Free amino acids and related amines in liver of sedentary adult male F344 rats

Liver was taken from six-month-old male Fischer 344 rats kept as sedentary controls in an endurance training study. These animals stood on a stationary treadmill for 15 minutes a day, five days a week, for eight weeks. Free amino acids and related amines in deproteinized liver homogenates were quantified by targeted LC-MS/MS with isotope-labelled internal standards.

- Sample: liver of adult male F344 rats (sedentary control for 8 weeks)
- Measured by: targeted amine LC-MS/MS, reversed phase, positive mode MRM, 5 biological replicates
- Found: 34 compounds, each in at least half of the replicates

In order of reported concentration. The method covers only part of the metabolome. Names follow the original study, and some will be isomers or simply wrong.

- Glutamine
- Taurine
- Alanine
- Glycine
- Glutamic acid
- Aspartic acid
- Serine
- Lysine
- Leucine
- Threonine
- Histidine
- Valine
- Ornithine
- Asparagine
- Tyrosine
- Phenylalanine
- Isoleucine
- Proline
- Ethanolamine
- beta-Alanine
- Methionine
- Phosphoethanolamine
- Tryptophan
- Citrulline
- Arginine
- Sarcosine
- 2-Aminoadipic acid
- Hydroxyproline
- 2-Aminobutyric acid
- Cystathionine
- 4-Aminobutyric acid
- 1-Methylhistidine
- 3-Aminoisobutyric acid
- Cysteine

Glutamine and taurine dominate, followed by alanine and glycine, a pattern typical of liver, where these amino acids carry nitrogen and conjugate bile acids. Free cysteine is very low here; it oxidizes easily to cystine during handling, so its value should be read with caution.